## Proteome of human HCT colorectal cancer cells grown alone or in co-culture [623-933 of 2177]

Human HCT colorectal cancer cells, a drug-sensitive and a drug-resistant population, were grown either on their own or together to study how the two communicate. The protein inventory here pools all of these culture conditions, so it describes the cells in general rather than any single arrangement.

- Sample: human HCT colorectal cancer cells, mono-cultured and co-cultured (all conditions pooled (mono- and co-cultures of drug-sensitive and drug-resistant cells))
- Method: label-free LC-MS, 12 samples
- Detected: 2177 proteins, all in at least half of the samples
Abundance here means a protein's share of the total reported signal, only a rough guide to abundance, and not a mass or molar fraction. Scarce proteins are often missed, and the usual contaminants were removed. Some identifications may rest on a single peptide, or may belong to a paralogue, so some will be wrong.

Rank	Gene name	Protein id	Name	Amount (%)	Found in
623	GSN	A0A0A0MT01	Actin-depolymerizing factor	0.018	12/12
624	UBE2M	P61081	NEDD8-conjugating enzyme Ubc12	0.017	12/12
625	PSMD6	Q15008	26S proteasome non-ATPase regulatory subunit 6	0.017	12/12
626	GLOD4	F6TLX2	Glyoxalase domain-containing protein 4	0.017	12/12
627	IMMT	Q16891	MICOS complex subunit MIC60	0.017	12/12
628	SLC28A2	O43868	Sodium/nucleoside cotransporter 2	0.017	12/12
629	MAT2A	P31153	S-adenosylmethionine synthase isoform type-2	0.017	12/12
630	GFPT1	Q06210	Glutamine--fructose-6-phosphate aminotransferase [isomerizing] 1	0.017	12/12
631	PDIA6	Q15084	Protein disulfide-isomerase A6	0.017	12/12
632	RPL36A	J3KQN4	60S ribosomal protein L36a	0.017	12/12
633	SAE1	Q9UBE0	SUMO-activating enzyme subunit 1	0.017	12/12
634	CAPN2	P17655	Calpain-2 catalytic subunit	0.017	12/12
635	PTMS	P20962	Parathymosin	0.017	12/12
636	ACTR2	P61160	Actin-related protein 2	0.017	12/12
637	CTSB	P07858	Cathepsin B	0.017	12/12
638	RRM1	P23921	Ribonucleoside-diphosphate reductase large subunit	0.017	12/12
639	NAA15	Q9BXJ9	N-alpha-acetyltransferase 15, NatA auxiliary subunit	0.017	12/12
640	MAPRE1	Q15691	Microtubule-associated protein RP/EB family member 1	0.017	12/12
641	THRAP3	Q9Y2W1	Thyroid hormone receptor-associated protein 3	0.017	12/12
642	THUMPD1	Q9NXG2	THUMP domain-containing protein 1	0.017	12/12
643	PRKAR1A	P10644	cAMP-dependent protein kinase type I-alpha regulatory subunit	0.017	12/12
644	TNPO1	Q92973	Transportin-1	0.017	12/12
645	NIBAN2	Q96TA1	Protein Niban 2	0.017	12/12
646	HNRNPAB	D6RBZ0	Heterogeneous nuclear ribonucleoprotein A/B	0.017	12/12
647	SERPINH1	P50454	Serpin H1	0.017	12/12
648	VAT1	Q99536	Synaptic vesicle membrane protein VAT-1 homolog	0.017	12/12
649	RANBP1	P43487	Ran-specific GTPase-activating protein	0.017	12/12
650	ETFB	P38117	Electron transfer flavoprotein subunit beta	0.017	12/12
651	DDX6	P26196	Probable ATP-dependent RNA helicase DDX6	0.017	12/12
652	SNRPF	P62306	Small nuclear ribonucleoprotein F	0.016	12/12
653	MCM6	Q14566	DNA replication licensing factor MCM6	0.016	12/12
654	TPR	P12270	Nucleoprotein TPR	0.016	12/12
655	HPRT1	P00492	Hypoxanthine-guanine phosphoribosyltransferase	0.016	12/12
656	TSN	Q15631	Translin	0.016	12/12
657	TCOF1	E7ETY2	Treacle protein	0.016	12/12
658	SAFB	Q15424	Scaffold attachment factor B1	0.016	12/12
659	ERP29	P30040	Endoplasmic reticulum resident protein 29	0.016	12/12
660	HNRNPUL1	Q9BUJ2	Heterogeneous nuclear ribonucleoprotein U-like protein 1	0.016	12/12
661	ATP6V1C1	P21283	V-type proton ATPase subunit C 1	0.016	12/12
662	SRSF10	O75494	Serine/arginine-rich splicing factor 10	0.016	12/12
663	PSMC6	A0A087X2I1	26S proteasome regulatory subunit 10B	0.016	12/12
664	GFAP	K7EPI4	Glial fibrillary acidic protein	0.016	12/12
665	PDHA1	P08559	Pyruvate dehydrogenase E1 component subunit alpha, somatic form, mitochondrial	0.016	12/12
666	HK1	P19367	Hexokinase-1	0.016	12/12
667	RFC2	P35250	Replication factor C subunit 2	0.016	12/12
668	NDUFS3	O75489	NADH dehydrogenase [ubiquinone] iron-sulfur protein 3, mitochondrial	0.016	12/12
669	RAC1	P63000	Ras-related C3 botulinum toxin substrate 1	0.016	12/12
670	NEDD8-MDP1	E9PL57	NEDD8-MDP1 readthrough	0.016	12/12
671	HSD17B10	Q99714	3-hydroxyacyl-CoA dehydrogenase type-2	0.016	12/12
672	PSMC1	P62191	26S proteasome regulatory subunit 4	0.015	12/12
673	RAB7A	P51149	Ras-related protein Rab-7a	0.015	12/12
674	ACAT1	P24752	Acetyl-CoA acetyltransferase, mitochondrial	0.015	12/12
675	PSMD14	O00487	26S proteasome non-ATPase regulatory subunit 14	0.015	12/12
676	RPA1	P27694	Replication protein A 70 kDa DNA-binding subunit	0.015	12/12
677	IDH3A	P50213	Isocitrate dehydrogenase [NAD] subunit alpha, mitochondrial	0.015	12/12
678	NMT1	A0A7I2V539	Glycylpeptide N-tetradecanoyltransferase	0.015	12/12
679	LGALS3BP	Q08380	Galectin-3-binding protein	0.015	12/12
680	UQCRC1	P31930	Cytochrome b-c1 complex subunit 1, mitochondrial	0.015	12/12
681	SRRM1	Q8IYB3	Serine/arginine repetitive matrix protein 1	0.015	12/12
682	CNN3	Q15417	Calponin-3	0.015	12/12
683	SF1	Q15637	Splicing factor 1	0.015	12/12
684	UNC45A	A0A1W2PNX8	Protein unc-45 homolog A	0.015	12/12
685	GNL3	Q9BVP2	Guanine nucleotide-binding protein-like 3	0.015	12/12
686	LAMP1	P11279	Lysosome-associated membrane glycoprotein 1	0.015	12/12
687	MRTO4	Q9UKD2	mRNA turnover protein 4 homolog	0.015	12/12
688	RPL37A	P61513	Large ribosomal subunit protein eL43	0.015	12/12
689	CD151	K4DIA7	Tetraspanin	0.015	12/12
690	EWSR1	B0QYK0	RNA-binding protein EWS	0.015	12/12
691	DYNLL2	Q96FJ2	Dynein light chain 2, cytoplasmic	0.015	12/12
692	P4HA1	P13674	Prolyl 4-hydroxylase subunit alpha-1	0.015	12/12
693	DUT	P33316	Deoxyuridine 5'-triphosphate nucleotidohydrolase, mitochondrial	0.015	12/12
694	SARNP	F8VZQ9	SAP domain-containing ribonucleoprotein	0.015	12/12
695	DNAJA2	O60884	DnaJ homolog subfamily A member 2	0.015	12/12
696	RPS29	P62273	Small ribosomal subunit protein uS14	0.015	12/12
697	FTSJ3	Q8IY81	pre-rRNA 2'-O-ribose RNA methyltransferase FTSJ3	0.015	12/12
698	PRPF3	O43395	U4/U6 small nuclear ribonucleoprotein Prp3	0.015	12/12
699	USP14	P54578	Ubiquitin carboxyl-terminal hydrolase 14	0.014	12/12
700	HEXB	P07686	Beta-hexosaminidase subunit beta	0.014	12/12
701	CSNK2A1	E7EU96	Casein kinase II subunit alpha	0.014	12/12
702	ARF5	P84085	ADP-ribosylation factor 5	0.014	12/12
703	ALDH7A1	A0A1B0GTG2	Alpha-aminoadipic semialdehyde dehydrogenase	0.014	12/12
704	NHERF1	O14745	Na(+)/H(+) exchange regulatory cofactor NHE-RF1	0.014	12/12
705	AP3S1	Q92572	AP-3 complex subunit sigma-1	0.014	12/12
706	COPG1	Q9Y678	Coatomer subunit gamma-1	0.014	12/12
707	BOLA2	Q9H3K6	BolA-like protein 2	0.014	12/12
708	CAST	A0A6Q8PGN6	Calpain inhibitor	0.014	12/12
709	TUBB3	Q13509	Tubulin beta-3 chain	0.014	12/12
710	MARCKSL1	P49006	MARCKS-related protein	0.014	12/12
711	TRIM72	Q6ZMU5	Tripartite motif-containing protein 72	0.014	12/12
712	HNRNPDL	O14979	Heterogeneous nuclear ribonucleoprotein D-like	0.014	12/12
713	KCNK1	Q5T5E6	Potassium channel subfamily K member 1	0.014	12/12
714	RPN2	P04844	Dolichyl-diphosphooligosaccharide--protein glycosyltransferase subunit 2	0.014	12/12
715	DNAJA1	P31689	DnaJ homolog subfamily A member 1	0.014	12/12
716	ATP5F1D	P30049	ATP synthase F(1) complex subunit delta, mitochondrial	0.014	12/12
717	IGF2BP3	O00425	Insulin-like growth factor 2 mRNA-binding protein 3	0.014	12/12
718	MYOF	Q9NZM1	Myoferlin	0.014	12/12
719	GSS	P48637	Glutathione synthetase	0.014	12/12
720	JUP	P14923	Junction plakoglobin	0.014	12/12
721	MARCKS	P29966	Myristoylated alanine-rich C-kinase substrate	0.014	12/12
722	CALU	O43852	Calumenin	0.014	12/12
723	AK1	P00568	Adenylate kinase isoenzyme 1	0.014	12/12
724	PSMA2	P25787	Proteasome subunit alpha type-2	0.013	12/12
725	UBLCP1	Q8WVY7	Ubiquitin-like domain-containing CTD phosphatase 1	0.013	12/12
726	BCCIP	Q9P287	BRCA2 and CDKN1A-interacting protein	0.013	12/12
727	COX5B	P10606	Cytochrome c oxidase subunit 5B, mitochondrial	0.013	12/12
728	WDR11	Q9BZH6	WD repeat-containing protein 11	0.013	12/12
729	RCC2	Q9P258	Protein RCC2	0.013	12/12
730	C2orf80	H7BZF5	Uncharacterized protein C2orf80	0.013	12/12
731	HSP90AB4P	Q58FF6	Putative heat shock protein HSP 90-beta 4	0.013	12/12
732	PSMD7	P51665	26S proteasome non-ATPase regulatory subunit 7	0.013	12/12
733	GNB2	P62879	Guanine nucleotide-binding protein G(I)/G(S)/G(T) subunit beta-2	0.013	12/12
734	TMOD3	Q9NYL9	Tropomodulin-3	0.013	12/12
735	NUDT5	A6NFX8	ADP-sugar pyrophosphatase	0.013	12/12
736	ITGB1	E7EUI6	Integrin beta	0.013	12/12
737	PSMD12	O00232	26S proteasome non-ATPase regulatory subunit 12	0.013	12/12
738	RTN4	Q9NQC3	Reticulon-4	0.013	12/12
739	ATXN2L	Q8WWM7	Ataxin-2-like protein	0.013	12/12
740	PHGDH	O43175	D-3-phosphoglycerate dehydrogenase	0.013	12/12
741	CMPK1	P30085	UMP-CMP kinase	0.013	12/12
742	UBE2I	P63279	SUMO-conjugating enzyme UBC9	0.013	12/12
743	ATP5PD	O75947	ATP synthase peripheral stalk subunit d, mitochondrial	0.013	12/12
744	RPL39	P62891	Large ribosomal subunit protein eL39	0.013	12/12
745	KLC1	G3V3H3	Kinesin light chain	0.013	12/12
746	SNRPA	P09012	U1 small nuclear ribonucleoprotein A	0.013	12/12
747	DNAJB1	P25685	DnaJ homolog subfamily B member 1	0.013	12/12
748	MYO6	A0A0A0MRM8	Unconventional myosin-6	0.013	12/12
749	NCOR1	O75376	Nuclear receptor corepressor 1	0.013	12/12
750	SEPTIN7	G3V1Q4	Septin	0.013	12/12
751	U2AF1	Q01081	Splicing factor U2AF 35 kDa subunit	0.013	12/12
752	VDAC3	Q9Y277	Non-selective voltage-gated ion channel VDAC3	0.013	12/12
753	PGAM5	Q96HS1	Serine/threonine-protein phosphatase PGAM5, mitochondrial	0.013	12/12
754	TSPAN14	H7BXY6	Tetraspanin	0.013	12/12
755	FABP1	P07148	Fatty acid-binding protein, liver	0.013	12/12
756	RTRAF	Q9Y224	RNA transcription, translation and transport factor protein	0.013	12/12
757	SAR1A	Q9NR31	Small COPII coat GTPase SAR1A	0.013	12/12
758	ESD	U3KQT1	S-formylglutathione hydrolase	0.013	12/12
759	MYBBP1A	Q9BQG0	Myb-binding protein 1A	0.013	12/12
760	PSMB4	P28070	Proteasome subunit beta type-4	0.013	12/12
761	PITPNB	P48739	Phosphatidylinositol transfer protein beta isoform	0.012	12/12
762	PDHB	P11177	Pyruvate dehydrogenase E1 component subunit beta, mitochondrial	0.012	12/12
763	B4DLN1	B4DLN1	cDNA FLJ60124, highly similar to Mitochondrial dicarboxylate carrier	0.012	12/12
764	CDC5L	Q99459	Cell division cycle 5-like protein	0.012	12/12
765	RRP1	P56182	Ribosomal RNA processing protein 1 homolog A	0.012	12/12
766	HMGCS1	Q01581	Hydroxymethylglutaryl-CoA synthase, cytoplasmic	0.012	12/12
767	PBDC1	A6NDF3	Protein PBDC1	0.012	12/12
768	FBXO2	Q9UK22	F-box only protein 2	0.012	12/12
769	SNRPE	P62304	Small nuclear ribonucleoprotein E	0.012	12/12
770	MAT2B	Q9NZL9	Methionine adenosyltransferase 2 subunit beta	0.012	12/12
771	CLINT1	Q14677	Clathrin interactor 1	0.012	12/12
772	PAFAH1B2	P68402	Platelet-activating factor acetylhydrolase IB subunit alpha2	0.012	12/12
773	SLC1A5	Q15758	Neutral amino acid transporter B(0)	0.012	12/12
774	SEPTIN2	Q15019	Septin-2	0.012	12/12
775	FAM3C	Q92520	Protein FAM3C	0.012	12/12
776	ANP32E	Q9BTT0	Acidic leucine-rich nuclear phosphoprotein 32 family member E	0.012	12/12
777	TYMP	A0A494C0L6	Thymidine phosphorylase	0.012	12/12
778	EIF5B	O60841	Eukaryotic translation initiation factor 5B	0.012	12/12
779	NPM3	O75607	Nucleoplasmin-3	0.012	12/12
780	TFG	Q92734	Protein TFG	0.012	12/12
781	ADK	P55263	Adenosine kinase	0.012	12/12
782	PRPF38A	Q8NAV1	Pre-mRNA-splicing factor 38A	0.012	12/12
783	ANXA6	P08133	Annexin A6	0.012	12/12
784	LPCAT1	Q8NF37	Lysophosphatidylcholine acyltransferase 1	0.012	12/12
785	DDX47	Q9H0S4	Probable ATP-dependent RNA helicase DDX47	0.012	12/12
786	PFN2	C9J0J7	Profilin	0.012	12/12
787	DECR1	Q16698	2,4-dienoyl-CoA reductase [(3E)-enoyl-CoA-producing], mitochondrial	0.012	12/12
788	HNRNPH3	P31942	Heterogeneous nuclear ribonucleoprotein H3	0.012	12/12
789	TST	Q16762	Thiosulfate sulfurtransferase	0.012	12/12
790	DCTPP1	Q9H773	dCTP pyrophosphatase 1	0.012	12/12
791	ENO2	P09104	Gamma-enolase	0.012	12/12
792	SHTN1	A0MZ66	Shootin-1	0.012	12/12
793	TUBB6	Q9BUF5	Tubulin beta-6 chain	0.012	12/12
794	NANS	Q9NR45	N-acetylneuraminate-9-phosphate synthase	0.012	12/12
795	AP2A1	O95782	AP-2 complex subunit alpha-1	0.011	12/12
796	NUTF2	P61970	Nuclear transport factor 2	0.011	12/12
797	S100A13	Q99584	Protein S100-A13	0.011	12/12
798	UTP15	H0Y8P4	U3 small nucleolar RNA-associated protein 15 homolog	0.011	12/12
799	ANXA4	P09525	Annexin A4	0.011	12/12
800	VPS35	Q96QK1	Vacuolar protein sorting-associated protein 35	0.011	12/12
801	BCLAF1	Q9NYF8	Bcl-2-associated transcription factor 1	0.011	12/12
802	PSMB3	P49720	Proteasome subunit beta type-3	0.011	12/12
803	RAB5C	P51148	Ras-related protein Rab-5C	0.011	12/12
804	MYDGF	Q969H8	Myeloid-derived growth factor	0.011	12/12
805	CYB5R3	P00387	NADH-cytochrome b5 reductase 3	0.011	12/12
806	SRI	P30626	Sorcin	0.011	12/12
807	TRIM32	Q5JVY0	E3 ubiquitin-protein ligase TRIM32	0.011	12/12
808	METAP2	P50579	Methionine aminopeptidase 2	0.011	12/12
809	BRIX1	Q8TDN6	Ribosome biogenesis protein BRX1 homolog	0.011	12/12
810	BCAP31	P51572	B-cell receptor-associated protein 31	0.011	11/12
811	SNRPD3	P62318	Small nuclear ribonucleoprotein Sm D3	0.011	12/12
812	GDI1	P31150	Rab GDP dissociation inhibitor alpha	0.011	12/12
813	FUS	P35637	RNA-binding protein FUS	0.011	12/12
814	GTPBP4	Q9BZE4	GTP-binding protein 4	0.011	12/12
815	RBM3	P98179	RNA-binding protein 3	0.011	12/12
816	EIF3M	Q7L2H7	Eukaryotic translation initiation factor 3 subunit M	0.011	12/12
817	NCKAP1	Q9Y2A7	Nck-associated protein 1	0.011	12/12
818	MAP2K1	Q02750	Dual specificity mitogen-activated protein kinase kinase 1	0.011	12/12
819	AIMP2	Q13155	Aminoacyl tRNA synthase complex-interacting multifunctional protein 2	0.011	12/12
820	XRN2	Q9H0D6	5'-3' exoribonuclease 2	0.011	12/12
821	HNRNPA0	Q13151	Heterogeneous nuclear ribonucleoprotein A0	0.011	12/12
822	MCM5	P33992	DNA replication licensing factor MCM5	0.011	12/12
823	ERP44	Q9BS26	Endoplasmic reticulum resident protein 44	0.011	12/12
824	DKC1	O60832	H/ACA ribonucleoprotein complex subunit DKC1	0.011	12/12
825	UNC80	Q8N2C7	Protein unc-80 homolog	0.011	12/12
826	PES1	B5MCF9	Pescadillo homolog	0.011	12/12
827	FARSA	Q9Y285	Phenylalanine--tRNA ligase alpha subunit	0.011	12/12
828	ACP1	P24666	Low molecular weight phosphotyrosine protein phosphatase	0.011	12/12
829	GRPEL1	Q9HAV7	GrpE protein homolog 1, mitochondrial	0.011	12/12
830	SNRPG	Q49AN9	Small nuclear ribonucleoprotein G	0.011	12/12
831	SPTBN1	Q01082	Spectrin beta chain, non-erythrocytic 1	0.011	12/12
832	CHORDC1	Q9UHD1	Cysteine and histidine-rich domain-containing protein 1	0.011	12/12
833	BUB3	O43684	Mitotic checkpoint protein BUB3	0.011	12/12
834	PDLIM1	O00151	PDZ and LIM domain protein 1	0.01	12/12
835	P3H1	H7C2W6	Prolyl 3-hydroxylase 1	0.01	11/12
836	EIF3K	Q9UBQ5	Eukaryotic translation initiation factor 3 subunit K	0.01	12/12
837	RAB14	P61106	Ras-related protein Rab-14	0.01	12/12
838	SETDB1	Q15047	Histone-lysine N-methyltransferase SETDB1	0.01	12/12
839	ISYNA1	Q9NPH2	Inositol-3-phosphate synthase 1	0.01	12/12
840	S100A10	P60903	Protein S100-A10	0.01	12/12
841	RBM39	H0Y4X3	RNA-binding protein 39	0.01	12/12
842	USO1	O60763	General vesicular transport factor p115	0.01	12/12
843	BSG	A0A087WUV8	Basigin	0.01	12/12
844	IDH2	P48735	Isocitrate dehydrogenase [NADP], mitochondrial	0.01	12/12
845	LRRFIP1	Q32MZ4	Leucine-rich repeat flightless-interacting protein 1	0.01	12/12
846	MAGOHB	Q96A72	Protein mago nashi homolog 2	0.01	12/12
847	ERO1A	Q96HE7	ERO1-like protein alpha	0.01	12/12
848	HMGN1	P05114	Non-histone chromosomal protein HMG-14	0.01	12/12
849	CORO1C	Q9ULV4	Coronin-1C	0.01	12/12
850	METAP1	P53582	Methionine aminopeptidase 1	0.01	12/12
851	HDLBP	Q00341	Vigilin	0.01	12/12
852	SDHA	P31040	Succinate dehydrogenase [ubiquinone] flavoprotein subunit, mitochondrial	0.0099	12/12
853	BZW2	B5MCH7	Basic leucine zipper and W2 domain-containing protein 2	0.0099	12/12
854	CSNK2B	P67870	Casein kinase II subunit beta	0.0099	12/12
855	DLST	P36957	Dihydrolipoyllysine-residue succinyltransferase component of 2-oxoglutarate dehydrogenase complex, mitochondrial	0.0099	12/12
856	TLN1	Q9Y490	Talin-1	0.0099	12/12
857	EBNA1BP2	Q99848	Probable rRNA-processing protein EBP2	0.0098	12/12
858	MCM7	P33993	DNA replication licensing factor MCM7	0.0098	12/12
859	MCM2	P49736	DNA replication licensing factor MCM2	0.0098	12/12
860	PFDN6	O15212	Prefoldin subunit 6	0.0098	12/12
861	HSPA4L	E9PDE8	Heat shock 70 kDa protein 4L	0.0097	12/12
862	CMBL	Q96DG6	Carboxymethylenebutenolidase homolog	0.0097	12/12
863	HMGN2	P05204	Non-histone chromosomal protein HMG-17	0.0097	12/12
864	BOP1	Q14137	Ribosome biogenesis protein BOP1	0.0097	12/12
865	U2SURP	E7ET15	U2 snRNP-associated SURP motif-containing protein	0.0097	12/12
866	TXNDC5	Q8NBS9	Thioredoxin domain-containing protein 5	0.0096	12/12
867	NUDT21	O43809	Cleavage and polyadenylation specificity factor subunit 5	0.0096	12/12
868	UBA2	Q9UBT2	SUMO-activating enzyme subunit 2	0.0096	12/12
869	RBX1	P62877	E3 ubiquitin-protein ligase RBX1	0.0096	11/12
870	FEN1	P39748	Flap endonuclease 1	0.0095	12/12
871	MAPK1	P28482	Mitogen-activated protein kinase 1	0.0095	12/12
872	HMGA2	P52926	High mobility group protein HMGI-C	0.0095	12/12
873	POLR2H	C9JLU1	DNA-directed RNA polymerases I, II, and III subunit RPABC3	0.0095	12/12
874	CPA4	Q9UI42	Carboxypeptidase A4	0.0095	12/12
875	EIF4E	D6RBW1	Eukaryotic translation initiation factor 4E	0.0095	12/12
876	SECISBP2L	Q93073	Selenocysteine insertion sequence-binding protein 2-like	0.0094	12/12
877	NAA50	E7EQ69	N-alpha-acetyltransferase 50	0.0094	12/12
878	STAT1	P42224	Signal transducer and activator of transcription 1-alpha/beta	0.0094	12/12
879	CCT6B	Q92526	T-complex protein 1 subunit zeta-2	0.0094	12/12
880	GCLC	P48506	Glutamate--cysteine ligase catalytic subunit	0.0094	12/12
881	MTREX	P42285	Exosome RNA helicase MTR4	0.0094	12/12
882	RPL22L1	C9JYQ9	60S ribosomal protein L22-like 1	0.0094	12/12
883	CNN2	B4DDF4	Calponin	0.0093	12/12
884	GNAI2	P04899	Guanine nucleotide-binding protein G(i) subunit alpha-2	0.0093	12/12
885	SF3A3	Q12874	Splicing factor 3A subunit 3	0.0092	12/12
886	MYG1	Q9HB07	MYG1 exonuclease	0.0092	12/12
887	GMPS	P49915	GMP synthase [glutamine-hydrolyzing]	0.0092	12/12
888	IDE	P14735	Insulin-degrading enzyme	0.0092	12/12
889	PMPCB	O75439	Mitochondrial-processing peptidase subunit beta	0.0091	12/12
890	ZRANB2	O95218	Zinc finger Ran-binding domain-containing protein 2	0.0091	12/12
891	JPT1	Q9UK76	Jupiter microtubule associated homolog 1	0.0091	12/12
892	SUGT1	Q9Y2Z0	Protein SGT1 homolog	0.009	12/12
893	EIF4G2	P78344	Eukaryotic translation initiation factor 4 gamma 2	0.0089	12/12
894	TWF2	Q6IBS0	Twinfilin-2	0.0089	12/12
895	GALK1	P51570	Galactokinase	0.0089	12/12
896	YRDC	Q86U90	Threonylcarbamoyl-AMP synthase	0.0089	12/12
897	SMARCC1	Q92922	SWI/SNF complex subunit SMARCC1	0.0089	12/12
898	SERPINB9	P50453	Serpin B9	0.0088	12/12
899	POLR1C	O15160	DNA-directed RNA polymerases I and III subunit RPAC1	0.0088	12/12
900	OXSR1	O95747	Serine/threonine-protein kinase OSR1	0.0088	12/12
901	ARPC3	O15145	Actin-related protein 2/3 complex subunit 3	0.0088	12/12
902	PGM1	A0A3B3ITK7	Phosphoglucomutase-1	0.0088	12/12
903	HSD17B4	A0A804HK65	Peroxisomal multifunctional enzyme type 2	0.0088	12/12
904	SPR	P35270	Sepiapterin reductase	0.0087	12/12
905	NSFL1C	Q9UNZ2	NSFL1 cofactor p47	0.0087	12/12
906	ARF6	P62330	ADP-ribosylation factor 6	0.0087	12/12
907	CTPS1	A0A3B3IRQ8	CTP synthase	0.0087	12/12
908	PDCD6	A0A024QZ42	HCG1985580, isoform CRA_c	0.0086	12/12
909	WDR12	Q9GZL7	Ribosome biogenesis protein WDR12	0.0086	12/12
910	GLRX3	O76003	Glutaredoxin-3	0.0086	12/12
911	ARL1	F8VYN9	ADP-ribosylation factor-like protein 1	0.0086	12/12
912	PLCB3	Q01970	1-phosphatidylinositol 4,5-bisphosphate phosphodiesterase beta-3	0.0085	12/12
913	NOL11	Q9H8H0	Nucleolar protein 11	0.0085	12/12
914	CCAR2	Q8N163	Cell cycle and apoptosis regulator protein 2	0.0085	12/12
915	HDAC2	Q92769	Histone deacetylase 2	0.0085	12/12
916	WARS1	P23381	Tryptophan--tRNA ligase, cytoplasmic	0.0085	12/12
917	PTPN1	P18031	Tyrosine-protein phosphatase non-receptor type 1	0.0084	12/12
918	ME2	P23368	NAD-dependent malic enzyme, mitochondrial	0.0084	12/12
919	PGLS	M0R261	6-phosphogluconolactonase	0.0084	12/12
920	NDUFAB1	O14561	Acyl carrier protein, mitochondrial	0.0084	12/12
921	TSR1	Q2NL82	Pre-rRNA-processing protein TSR1 homolog	0.0084	12/12
922	FDPS	P14324	Farnesyl pyrophosphate synthase	0.0083	12/12
923	S100A16	Q96FQ6	Protein S100-A16	0.0083	12/12
924	THOP1	P52888	Thimet oligopeptidase	0.0083	12/12
925	UGP2	E7EUC7	UTP--glucose-1-phosphate uridylyltransferase	0.0083	12/12
926	PSMD8	P48556	26S proteasome non-ATPase regulatory subunit 8	0.0083	12/12
927	ETHE1	M0QXB5	Persulfide dioxygenase ETHE1, mitochondrial	0.0083	12/12
928	RBM4B	Q9BQ04	RNA-binding protein 4B	0.0083	12/12
929	TMED10	P49755	Transmembrane emp24 domain-containing protein 10	0.0082	12/12
930	TOP1	P11387	DNA topoisomerase 1	0.0082	12/12
931	TTLL12	Q14166	Tubulin--tyrosine ligase-like protein 12	0.0082	12/12
932	RFC4	P35249	Replication factor C subunit 4	0.0081	12/12
933	VAPA	Q9P0L0	Vesicle-associated membrane protein-associated protein A	0.0081	12/12